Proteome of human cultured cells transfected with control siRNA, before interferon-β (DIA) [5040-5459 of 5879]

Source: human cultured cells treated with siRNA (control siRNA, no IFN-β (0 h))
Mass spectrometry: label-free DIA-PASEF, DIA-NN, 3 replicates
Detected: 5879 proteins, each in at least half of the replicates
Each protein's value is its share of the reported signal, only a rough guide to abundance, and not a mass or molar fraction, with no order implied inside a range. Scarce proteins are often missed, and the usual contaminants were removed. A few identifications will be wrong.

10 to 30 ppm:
ABI2
ABRAXAS2
ACADS
ACSL5
ACSS2
ACTR8
ACY1
ADCK1
ADD2
ADGRL3
AGPAT3
AHCYL2
ANKRD22
ANKRD28
ANKS3
ANKZF1
ANPEP
AP4E1
AP4M1
APOBEC3B
ARAP1
ARB2A
ARHGAP12
ARHGEF40
ARL15
ARL2BP
ARSB
ASAP1
ASMTL
ATE1
ATF7IP
ATG2A
ATG7
ATM
ATXN3
AURKA
AVL9
BABAM1
BACE2
BBC3
BCKDHB
BCR
BLOC1S3
BORCS6
BPGM
BSDC1
BUD13
C11orf68
C15orf39
C17orf75
C19orf53
C1R
C1S
C5orf22
C5orf24
CAAP1
CARD6
CCDC93
CDA
CDCA5
CDCA8
CDH6
CDK4
CDK6
CETN3
CFB
CFH
CHD9
CHMP4C
CHST11
CHST3
CLEC16A
CLK1/CLK4
CMTM4
CNNM4
COA4
COL3A1
COMMD1
COMMD3
COQ3
COX15
CRLF3
CRYZL1
CSRP2
CTU2
CWC27
DAXX
DCAF8
DDX60
DDX60L
DEFA1/DEFA3
DGCR8
DHX40
DMXL1
DNTTIP1
DOCK1
DOCK10
DOHH
DPH1
DSN1
EDEM2
EHMT2
EIF2AK4
EIF4E2
EIF4ENIF1
ELOA
EPB41L5
EPHB4
ETNK1
EXOC6B
FAM234A
FAM234B
FARP1
FBLIM1
FBXL18
FBXO11
FBXW11
FCGRT
FGD6
FKBP14
FLCN
FRYL
FSTL1
GABRA5
GABRB3
GASK1B
GBP1
GCFC2
GGA2
GINS3
GINS4
GOLGA1
GOLPH3
GRAMD1B
HAUS4
HEATR5A
HECTD3
HERC5
HEXIM2
HIKESHI
HIP1R
HLA-E
HMGN1
HMGN5
HMMR
HOOK1
HPDL
HSP90AA2P
HTT
IBTK
ICE1
IFIT2
IFT140
IFT56
IGSF8
IL4R
INCENP
INO80E
INPP4A
IPO11
KANSL3
KAT2A
KCTD1
KCTD10
KDM5A
KDM6A
KHNYN
KIF11
KIF3A
KIFAP3
KMT2D
LAMC2
LDAF1
LENG1
LPCAT2
LRCH1
LRRC57
LRRC8E
LZIC
MALSU1
MAP3K20
MAP3K7
MAPKAPK2
MAPRE2
MCL1
MCUR1
MED21
MICAL1
MICAL3
MORC4
MORF4L1
MPDZ
MPI
MRGBP
MRPL32
MTG2
MTMR10
MTMR2
MYO9B
NCAPG
NCKIPSD
NECAP2
NEO1
NFATC2IP
NFATC3
NFIA
NHS
NIF3L1
NOTCH3
NR0B1
NRDE2
NRM
NRXN1
NSD2
NUDCD3
NUMBL
OAS2
OASL
OFD1
OXCT1
OXLD1
OXNAD1
PAH
PALM
PANK4
PAQR5
PARL
PARP2
PAXIP1
PCNX3
PDCL3
PDE8A
PEX26
PEX5
PHACTR4
PHF8
PI4K2B
PIGG
PIGH
PIP4K2C
PIP4P2
PIP5K1A
PLA2G15
PLCG1
POGK
POLA1
POLR2J/POLR2J2/POLR2J3
POLR2M
POLR3B
POLR3D
POLR3K
POMGNT2
POU2F1
PPFIBP2
PPIL2
PPP1R13L
PPP1R8
PPP2R1B
PPP2R5C
PREPL
PRKACB
PRKRIP1
PRMT7
PRPF39
PRPSAP2
PRRC2B
PSMB9
PSMG1
PTPN13
PUDP
PYGO2
Q6ZSR9 (Uncharacterized protein FLJ45252)
RAB29
RAB30
RAB31
RAB6B
RABEP1
RAD17
RALGAPA2
RAPGEF6
RASAL2
RASEF
RASSF7
RBBP9
RBM45
RBM4B
RBPJ
RECQL5
REL
RELCH
REPIN1
RHBDD2
RIC1
RNASEH2B
RNASEL
RNASET2
RND3
RNF11
ROCK1
RP9
RPP25
RPS6KB1
RTF2
RUNDC1
S100A9
SAAL1
SAP30
SBF1
SCAF8
SELENOK
SESTD1
SETD2
SHB
SIPA1L2
SLC35F2
SLC4A4
SLC9A8
SLU7
SMAD1
SMAP1
SMARCAL1
SMARCD3
SMG7
SMIM12
SMTN
SMYD3
SNX14
SNX15
SNX18
SNX33
SNX9
SPAG1
SPIN1
SPP1
SRA1
SREBF1
ST3GAL1
STEAP1
STEEP1
STK4
STX16
STX2
STXBP1
STXBP5
TADA3
TAF10
TAF5L
TAMM41
TCF20
TCP11L1
TCTN3
TEAD1
TEX2
TFAP2A
TGFB1
TIGAR
TIMELESS
TIMP2
TJAP1
TJP2
TJP3
TMEM115
TMEM131
TMEM156
TMEM222
TMEM62
TOP3A
TOR2A
TP53BP2
TRAFD1
TREX1
TRIAP1
TRIM14
TRIM32
TRIM59
TRIO
TRMT2A
TRMT61A
TSC2
TSPAN15
TSR3
TTI2
TUBGCP4
TUBGCP6
TULP3
UEVLD
UGGT2
UIMC1
ULK1
ULK3
UPF3B
USP28
USP33
VAV2
VCPIP1
VPS13A
VPS39
WASF2
WASH3P/WASH2P
WDR41
WDR62
WDR81
WDR83
WRN
WWP1
XRCC4
XYLT2
ZBTB38
ZC2HC1A
ZC3H7B
ZCCHC17
ZDHHC6
ZMYM4
ZMYND11
ZNF217
ZNF280D
ZNF512B
ZNF622
ZNF800
ZNG1B/ZNG1A